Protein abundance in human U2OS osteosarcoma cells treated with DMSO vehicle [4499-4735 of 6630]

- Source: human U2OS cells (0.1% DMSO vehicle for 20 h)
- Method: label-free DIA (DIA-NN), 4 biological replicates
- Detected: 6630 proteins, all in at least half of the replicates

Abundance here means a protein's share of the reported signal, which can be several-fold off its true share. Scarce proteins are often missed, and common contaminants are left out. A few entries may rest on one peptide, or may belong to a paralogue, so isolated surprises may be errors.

Rank	Gene name	Protein	Abundance (ppm)
4499	AKAP9	A-kinase anchor protein 9	21
4500	DPH1	2-(3-amino-3-carboxypropyl)histidine synthase subunit 1	21
4501	SUPT7L	STAGA complex 65 subunit gamma	21
4502	GPRASP2	G-protein coupled receptor-associated sorting protein 2	21
4503	RASSF2	Ras association domain-containing protein 2	21
4504	RBIS	Ribosomal biogenesis factor	21
4505	PINX1	PIN2/TERF1-interacting telomerase inhibitor 1	21
4506	AASS	Alpha-aminoadipic semialdehyde synthase, mitochondrial	21
4507	UTP18	U3 small nucleolar RNA-associated protein 18 homolog	21
4508	INCENP	Inner centromere protein	21
4509	DHRS11	Dehydrogenase/reductase SDR family member 11	21
4510	SMPD1	Sphingomyelin phosphodiesterase	21
4511	RSBN1	Lysine-specific demethylase 9	21
4512	TAF4	Transcription initiation factor TFIID subunit 4	21
4513	CRLF3	Cytokine receptor-like factor 3	21
4514	MTMR6	Phosphatidylinositol-3,5-bisphosphate 3-phosphatase MTMR6	21
4515	SNUPN	Snurportin-1	21
4516	CCDC12	Coiled-coil domain-containing protein 12	21
4517	COMMD1	COMM domain-containing protein 1	21
4518	ATP11B	Phospholipid-transporting ATPase IF	21
4519	CDKAL1	Threonylcarbamoyladenosine tRNA methylthiotransferase	21
4520	FUT8	Alpha-(1,6)-fucosyltransferase	21
4521	MYO9B	Unconventional myosin-IXb	21
4522	CDK2AP1	Cyclin-dependent kinase 2-associated protein 1	21
4523	ZNF654	Zinc finger protein 654	21
4524	MYEF2	Myelin expression factor 2	21
4525	SORT1	Sortilin	21
4526	TMEM38B	Trimeric intracellular cation channel type B	21
4527	RPAP2	Putative RNA polymerase II subunit B1 CTD phosphatase RPAP2	21
4528	NAA20	N-alpha-acetyltransferase 20	21
4529	KLF13	Krueppel-like factor 13	21
4530	TMEM87B	Transmembrane protein 87B	21
4531	NAA38	N-alpha-acetyltransferase 38, NatC auxiliary subunit	21
4532	DHX37	Probable ATP-dependent RNA helicase DHX37	21
4533	ID1	DNA-binding protein inhibitor ID-1	21
4534	MFF	Mitochondrial fission factor	21
4535	UNC13D	Protein unc-13 homolog D	21
4536	RNF14	E3 ubiquitin-protein ligase RNF14	21
4537	POLR2M		21
4538	PPP2R5C	Serine/threonine-protein phosphatase 2A 56 kDa regulatory subunit gamma isoform	21
4539	MAGOH	Protein mago nashi homolog	21
4540	INTS4	Integrator complex subunit 4	21
4541	RFX1	MHC class II regulatory factor RFX1	21
4542	TAF10	Transcription initiation factor TFIID subunit 10	21
4543	DENND2B	DENN domain-containing protein 2B	21
4544	ERMP1	Endoplasmic reticulum metallopeptidase 1	21
4545	ACOT8	Acyl-coenzyme A thioesterase 8	21
4546	XPNPEP3	Xaa-Pro aminopeptidase 3	21
4547	DNAH6	Dynein axonemal heavy chain 6	21
4548	ALG2	Alpha-1,3/1,6-mannosyltransferase ALG2	21
4549	SCFD2	Sec1 family domain-containing protein 2	21
4550	MORC2	ATPase MORC2	20
4551	FAM111B	Serine protease FAM111B	20
4552	FUCA2	Plasma alpha-L-fucosidase	20
4553	LEO1	RNA polymerase-associated protein LEO1	20
4554	SH3BP1	SH3 domain-binding protein 1	20
4555	YTHDF1	YTH domain-containing family protein 1	20
4556	ACSS3	Acyl-CoA synthetase short-chain family member 3, mitochondrial	20
4557	PTDSS1	Phosphatidylserine synthase 1	20
4558	RBCK1	RanBP-type and C3HC4-type zinc finger-containing protein 1	20
4559	VPS37B	Vacuolar protein sorting-associated protein 37B	20
4560	CDK5RAP1	Mitochondrial tRNA methylthiotransferase CDK5RAP1	20
4561	RBM6	RNA-binding protein 6	20
4562	KIAA0930	Uncharacterized protein KIAA0930	20
4563	UTP6	U3 small nucleolar RNA-associated protein 6 homolog	20
4564	FHIP1B	FHF complex subunit HOOK-interacting protein 1B	20
4565	CAPN7	Calpain-7	20
4566	SLMAP	Sarcolemmal membrane-associated protein	20
4567	ROBO1	Roundabout homolog 1	20
4568	WLS	Protein wntless homolog	20
4569	COG6	Conserved oligomeric Golgi complex subunit 6	20
4570	SIRT1	NAD-dependent protein deacetylase sirtuin-1	20
4571	SHKBP1	SH3KBP1-binding protein 1	20
4572	BICC1	Protein bicaudal C homolog 1	20
4573	RCHY1	RING finger and CHY zinc finger domain-containing protein 1	20
4574	TUBGCP4	Gamma-tubulin complex component 4	20
4575	EHBP1	EH domain-binding protein 1	20
4576	USP32	Ubiquitin carboxyl-terminal hydrolase 32	20
4577	SLC25A12	Electrogenic aspartate/glutamate antiporter SLC25A12, mitochondrial	20
4578	UQCC1	Ubiquinol-cytochrome c reductase complex assembly factor 1	20
4579	ITGB3	Integrin beta-3	20
4580	TAOK1	Serine/threonine-protein kinase TAO1	20
4581	PXMP4	Peroxisomal membrane protein 4	20
4582	AFF4	AF4/FMR2 family member 4	20
4583	CBR4	3-oxoacyl-[acyl-carrier-protein] reductase	20
4584	CEP41	Centrosomal protein of 41 kDa	20
4585	MGST1	Microsomal glutathione S-transferase 1	20
4586	RBL1	Retinoblastoma-like protein 1	20
4587	METTL26	Methyltransferase-like 26	20
4588	CRADD	Death domain-containing protein CRADD	20
4589	PHF20L1	PHD finger protein 20-like protein 1	20
4590	HOMER2	Homer protein homolog 2	20
4591	ALAD	Delta-aminolevulinic acid dehydratase	20
4592	OS9	Protein OS-9	20
4593	CTBS	Di-N-acetylchitobiase	20
4594	MOCS2		20
4595	ORC3	Origin recognition complex subunit 3	20
4596	KCMF1	E3 ubiquitin-protein ligase KCMF1	20
4597	UNC119	Protein unc-119 homolog A	20
4598	KIF21A	Kinesin-like protein KIF21A	20
4599	DMAC2L	ATP synthase subunit s, mitochondrial	20
4600	EIF4EBP1	Eukaryotic translation initiation factor 4E-binding protein 1	20
4601	POLR2D	DNA-directed RNA polymerase II subunit RPB4	20
4602	L3HYPDH	Trans-3-hydroxy-L-proline dehydratase	20
4603	ARL6	ADP-ribosylation factor-like protein 6	20
4604	RPRD1A	Regulation of nuclear pre-mRNA domain-containing protein 1A	20
4605	PRR11	Proline-rich protein 11	20
4606	SDC1	Syndecan-1	20
4607	SPTY2D1	Protein SPT2 homolog	20
4608	AJUBA	LIM domain-containing protein ajuba	20
4609	HNMT	Histamine N-methyltransferase	20
4610	UBASH3B	Ubiquitin-associated and SH3 domain-containing protein B	20
4611	TAF8	Transcription initiation factor TFIID subunit 8	20
4612	CCDC117	Coiled-coil domain-containing protein 117	20
4613	NUAK1	NUAK family SNF1-like kinase 1	20
4614	LRRC1	Leucine-rich repeat-containing protein 1	20
4615	ACTG1	Actin, cytoplasmic 2	20
4616	HIF1AN	Hypoxia-inducible factor 1-alpha inhibitor	20
4617	XAGE1A	X antigen family member 1	20
4618	SRR	Serine racemase	20
4619	RBPJ	Recombining binding protein suppressor of hairless	20
4620	DYNLT3	Dynein light chain Tctex-type 3	20
4621	UNG	Uracil-DNA glycosylase	20
4622	LUM	Lumican	20
4623	STK25	Serine/threonine-protein kinase 25	20
4624	ADD2	Beta-adducin	20
4625	TACC1	Transforming acidic coiled-coil-containing protein 1	20
4626	FOLR1	Folate receptor alpha	20
4627	TRMU	Mitochondrial tRNA-specific 2-thiouridylase 1	20
4628	PLCD1	1-phosphatidylinositol 4,5-bisphosphate phosphodiesterase delta-1	19
4629	MPI	Mannose-6-phosphate isomerase	19
4630	RANBP10	Ran-binding protein 10	19
4631	TAX1BP1	Tax1-binding protein 1	19
4632	WDR45B	WD repeat domain phosphoinositide-interacting protein 3	19
4633	RYBP	RING1 and YY1-binding protein	19
4634	TMEM179B	Transmembrane protein 179B	19
4635	RAVER2	Ribonucleoprotein PTB-binding 2	19
4636	BIRC6	Dual E2 ubiquitin-conjugating enzyme/E3 ubiquitin-protein ligase BIRC6	19
4637	UTP14A	U3 small nucleolar RNA-associated protein 14 homolog A	19
4638	RPL7L1	Ribosomal protein uL30-like	19
4639	KIF1C	Kinesin-like protein KIF1C	19
4640	KCTD12	BTB/POZ domain-containing protein KCTD12	19
4641	PCYOX1L	Prenylcysteine oxidase 1-like	19
4642	SLC7A11	Cystine/glutamate transporter	19
4643	FOCAD	Focadhesin	19
4644	NFRKB	Nuclear factor related to kappa-B-binding protein	19
4645	MED11	Mediator of RNA polymerase II transcription subunit 11	19
4646	UIMC1	BRCA1-A complex subunit RAP80	19
4647	BCKDHB	2-oxoisovalerate dehydrogenase subunit beta, mitochondrial	19
4648	NME2P1	Putative nucleoside diphosphate kinase	19
4649	CTNNAL1	Alpha-catulin	19
4650	SUMF1	Formylglycine-generating enzyme	19
4651	ZNF346	Zinc finger protein 346	19
4652	XYLB	Xylulose kinase	19
4653	NRBF2	Nuclear receptor-binding factor 2	19
4654	RAB9A	Ras-related protein Rab-9A	19
4655	TATDN3	Deoxyribonuclease TATDN3	19
4656	TBC1D9B	TBC1 domain family member 9B	19
4657	FER	Tyrosine-protein kinase Fer	19
4658	CEBPB	CCAAT/enhancer-binding protein beta	19
4659	MLST8	Target of rapamycin complex subunit LST8	19
4660	ZC3H7A	Zinc finger CCCH domain-containing protein 7A	19
4661	UPF3B	Regulator of nonsense transcripts 3B	19
4662	TRIM47	E3 ubiquitin-protein ligase TRIM47	19
4663	OSBPL5	Oxysterol-binding protein-related protein 5	19
4664	FBXO28	F-box only protein 28	19
4665	TPD52L1	Tumor protein D53	19
4666	ORC6	Origin recognition complex subunit 6	19
4667	INTS8	Integrator complex subunit 8	19
4668	VAMP2	Vesicle-associated membrane protein 2	19
4669	VPS35L	VPS35 endosomal protein-sorting factor-like	19
4670	TMT1B	Thiol S-methyltransferase TMT1B	19
4671	MFAP1	Microfibrillar-associated protein 1	19
4672	TRMT61B	tRNA (adenine(58)-N(1))-methyltransferase, mitochondrial	19
4673	RNF220	E3 ubiquitin-protein ligase RNF220	19
4674	MTR	Methionine synthase	19
4675	MACO1	Macoilin	19
4676	KIF20A	Kinesin-like protein KIF20A	19
4677	GUSB	Beta-glucuronidase	19
4678	PAXBP1	PAX3- and PAX7-binding protein 1	19
4679	TBP	TATA-box-binding protein	19
4680	GOLGA7	Golgin subfamily A member 7	19
4681	ZWILCH	Protein zwilch homolog	19
4682	ITPRID2	Protein ITPRID2	19
4683	CD58	Lymphocyte function-associated antigen 3	19
4684	YIPF1	Protein YIPF1	19
4685	ABR	Active breakpoint cluster region-related protein	19
4686	GFER	FAD-linked sulfhydryl oxidase ALR	19
4687	LARP4B	La-related protein 4B	19
4688	EML2	Echinoderm microtubule-associated protein-like 2	19
4689	POLR2I	DNA-directed RNA polymerase II subunit RPB9	19
4690	RSBN1L	Lysine-specific demethylase RSBN1L	19
4691	CTIF	CBP80/20-dependent translation initiation factor	19
4692	ZBTB10	Zinc finger and BTB domain-containing protein 10	19
4693	NAA40	N-alpha-acetyltransferase 40	19
4694	SLC33A1	Acetyl-coenzyme A transporter 1	19
4695	OBSL1	Obscurin-like protein 1	19
4696	EIPR1	EARP and GARP complex-interacting protein 1	19
4697	SETD3	Actin-histidine N-methyltransferase	19
4698	SPEN	Msx2-interacting protein	19
4699	CDKN1A	Cyclin-dependent kinase inhibitor 1	19
4700	CIR1	Corepressor interacting with RBPJ 1	19
4701	NR2C2AP	Nuclear receptor 2C2-associated protein	19
4702	MRGBP	MRG/MORF4L-binding protein	19
4703	FAM241B	Protein FAM241B	19
4704	MTX3	Metaxin-3	19
4705	B4GALT1	Beta-1,4-galactosyltransferase 1	19
4706	RETREG3	Reticulophagy regulator 3	19
4707	LRRN1	Leucine-rich repeat neuronal protein 1	19
4708	NUDT16L1	Tudor-interacting repair regulator protein	19
4709	RBBP6	E3 ubiquitin-protein ligase RBBP6	19
4710	GFOD1	Glucose-fructose oxidoreductase domain-containing protein 1	19
4711	FAM168A	Protein FAM168A	18
4712	MYO5A	Unconventional myosin-Va	18
4713	XPA	DNA repair protein complementing XP-A cells	18
4714	SMIM20	Small integral membrane protein 20	18
4715	MZT1	Mitotic-spindle organizing protein 1	18
4716	HAUS6	HAUS augmin-like complex subunit 6	18
4717	SEPTIN3	Neuronal-specific septin-3	18
4718	LOXL2	Lysyl oxidase homolog 2	18
4719	DCBLD2	Discoidin, CUB and LCCL domain-containing protein 2	18
4720	INTS5	Integrator complex subunit 5	18
4721	BRIX1	Ribosome biogenesis protein BRX1 homolog	18
4722	SLC25A32	Solute carrier family 25 member 32	18
4723	PHF8	Histone lysine demethylase PHF8	18
4724	SELENOK	Selenoprotein K	18
4725	MYO1E	Unconventional myosin-Ie	18
4726	VPS18	Vacuolar protein sorting-associated protein 18 homolog	18
4727	PANK4	4'-phosphopantetheine phosphatase	18
4728	CDCA5	Sororin	18
4729	RAB11A	Ras-related protein Rab-11A	18
4730	PIP4P2	Type 2 phosphatidylinositol 4,5-bisphosphate 4-phosphatase	18
4731	YJU2	Splicing factor YJU2	18
4732	DNAJB6	DnaJ homolog subfamily B member 6	18
4733	GATC	Glutamyl-tRNA(Gln) amidotransferase subunit C, mitochondrial	18
4734	FRMD6	FERM domain-containing protein 6	18
4735	ICMT	Protein-S-isoprenylcysteine O-methyltransferase	18